== PFC1 – Ribosomal RNA small subunit methyltransferase, chloroplastic, Arabidopsis thaliana ==

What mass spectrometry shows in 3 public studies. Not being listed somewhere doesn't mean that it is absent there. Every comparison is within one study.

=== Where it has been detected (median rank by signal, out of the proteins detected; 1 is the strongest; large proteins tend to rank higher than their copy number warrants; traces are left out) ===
* whole plant	rank 2700 of 10000 (1 study)

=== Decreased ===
* lon1-1 mutant vs wild type Col-0 — 8-day-old dark-grown seedlings of Arabidopsis thaliana — 1.6× (n=3)
* nitrogen starvation vs control with nitrogen — Arabidopsis thaliana Col-0 plants — 2.4× (n=4)